**Kdelc1, KDEL (Lys-Asp-Glu-Leu) containing 1, isoform CRA_a, Rattus norvegicus**

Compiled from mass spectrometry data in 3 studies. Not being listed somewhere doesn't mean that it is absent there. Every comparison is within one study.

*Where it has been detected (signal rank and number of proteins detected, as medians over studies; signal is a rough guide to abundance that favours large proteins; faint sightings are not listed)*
* Sertoli cells — no. 1300 of 4400 (1 study)
* R28 cells — no. 1500 of 4200 (1 study)

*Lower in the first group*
* 7-day myotubes vs undifferentiated myoblasts — membrane-enriched fraction of rat L6 myoblast cell line differentiated into myotubes — 1.3-fold (n=3)